# RPL10 (Large ribosomal subunit protein uL10c) in Arabidopsis thaliana

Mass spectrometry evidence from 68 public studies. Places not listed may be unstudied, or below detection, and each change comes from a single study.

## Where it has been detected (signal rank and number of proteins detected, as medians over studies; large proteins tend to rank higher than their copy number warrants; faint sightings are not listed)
  seedling (Arabidopsis thaliana with Actinacidiphila bryophytorum)  no. 310 of 2400 (1 study)
  whole plant  no. 440 of 4600 (5 studies, 130 to 970)
  seedling  no. 410 of 3800 (19 studies, middle half 320 to 820)
  seedling (Arabidopsis thaliana with Actinacidiphila cocklensis)  no. 330 of 2400 (1 study)
  leaf  no. 370 of 2300 (16 studies, middle half 330 to 530)
  rosette  no. 410 of 2500 (5 studies, 250 to 480)
  shoot  no. 590 of 4400 (5 studies, 380 to 3200)
  leaf epidermis  no. 1300 of 3700 (1 study)
  leaf epidermis (Arabidopsis thaliana with Fusarium graminearum)  no. 1600 of 3600 (1 study)
  seed  no. 2500 of 7800 (1 study)
  cell suspension culture  no. 3300 of 4800 (1 study)

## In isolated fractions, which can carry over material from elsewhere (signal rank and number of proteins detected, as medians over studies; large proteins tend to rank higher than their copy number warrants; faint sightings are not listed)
  chloroplasts  no. 180 of 3700 (1 study)
  thylakoid, stroma lamellae  no. 85 of 410 (1 study)
  seed, monosomes  no. 440 of 6300 (1 study)
  leaf, thylakoid BN-PAGE band 1  no. 130 of 460 (1 study)
  leaf, thylakoid membranes  no. 200 of 1100 (3 studies, 180 to 210)
  inflorescence, nuclei-enriched extract  no. 400 of 3200 (1 study)
  leaf, membranes  no. 400 of 2600 (1 study)
  shoot, thylakoids  no. 400 of 2600 (1 study)
  cotyledon, soluble fraction  no. 370 of 1800 (1 study)
  leaf, cell wall  no. 420 of 2300 (1 study)
  seed, polysomes  no. 1800 of 6400 (1 study)

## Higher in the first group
  48 h vs 26 h after imbibition, in seeds of Arabidopsis thaliana Col-0: 6.8x (n=3)
  72 h vs 48 h after imbibition, in seeds of Arabidopsis thaliana Col-0: 1.7x (n=3)
  clpc1 mutant vs wild type, in seedlings of Arabidopsis thaliana Col-0: 1.6x (n=3)
  24 h white light vs 0 h (etiolated), in whole seedlings of Arabidopsis thaliana Col-0 grown 3 days in the dark: 3.5x (n=3)
  48 h white light vs 0 h (etiolated), in whole seedlings of Arabidopsis thaliana Col-0 grown 3 days in the dark: 6.6x (n=3)
  72 h white light vs 0 h (etiolated), in whole seedlings of Arabidopsis thaliana Col-0 grown 3 days in the dark: 5.8x (n=3)
  96 h white light vs 0 h (etiolated), in whole seedlings of Arabidopsis thaliana Col-0 grown 3 days in the dark: 5.5x (n=3)
  light-grown vs dark-grown, in Arabidopsis thaliana cell suspension cultures: 2x (n=4)

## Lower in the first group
  simultaneous copper and iron deficiency vs control, in rosette leaves of hydroponically grown Arabidopsis thaliana Col-0 plants: 1.5x (n=4)
  pNHP2 line vs wild type, in leaves of 28-day-old Arabidopsis thaliana plants: 1.6x (n=3)
  Cvi-0 vs Col-0, imbibed seeds, monosomal fraction, in seeds of Arabidopsis thaliana accession Cvi-0 vs seeds of Arabidopsis thaliana accession Col-0: 5.1x (n=3)
  heterozygous uS10c deletion vs wild type, in 3-day-old Arabidopsis thaliana seedlings: 1.5x (n=3)
  bpg2 mutant with heterozygous uS10c deletion vs wild type, in 3-day-old Arabidopsis thaliana seedlings: 2.8x (n=3)
  150 mM NaCl for 2 days vs untreated, in Col-0, in seedlings of Arabidopsis thaliana Col-0: 4.4x (n=3)
  150 mM NaCl for 2 days vs untreated, in bes1-D, in seedlings of Arabidopsis thaliana bes1-D mutant: 3x (n=3)
  rof1 rof2 double mutant vs wild type, both at 22 °C, in rof1 rof2 double mutant Arabidopsis thaliana seedlings vs wild-type Arabidopsis thaliana seedlings: 1.7x (n=3)
  lincomycin vs untreated, in Col-0, in 6-day-old Arabidopsis thaliana Col-0 seedlings: 26x (n=3)
  lincomycin vs untreated, in gun1-102 mutant, in 6-day-old Arabidopsis thaliana gun1-102 mutant seedlings: 22x (n=3)
  var1-1 mutant vs wild type, under cold stress at 12 °C, in whole Arabidopsis thaliana plants: 3.1x (n=3)
  nitrogen starvation vs control with nitrogen, in Arabidopsis thaliana Col-0 plants: 2.5x (n=4)
  nitrogen starvation vs control with nitrogen, in atg5 knockout, in Arabidopsis thaliana plants: 3.6x (n=4)
  nitrogen starvation vs control with nitrogen, in atg7 knockout, in Arabidopsis thaliana plants: 4.3x (n=4)
  nitrogen starvation vs control with nitrogen, in atg8 nine-gene mutant, in Arabidopsis thaliana plants: 3x (n=4)

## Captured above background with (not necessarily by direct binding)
  YFP-RH3 pull-down vs untransformed control, Pst DC3000 (HopZ1a) inoculated, in anti-GFP pull-downs from leaves of adult Arabidopsis thaliana plants inoculated with Pseudomonas syringae pv. tomato DC3000 (HopZ1a): 2.9x (n=3)
  SWP73B-YFP pull-down vs YFP-only control, in anti-GFP pull-downs from three-week-old Arabidopsis thaliana plants: 2.6x (n=6)
  ACINUS-VENUS-TurboID pull-down vs YFP-TurboID control pull-down, in anti-GFP pull-downs from nucleus-enriched extracts of 10-day-old Arabidopsis thaliana seedlings: quantified only in ACINUS bait (n=3)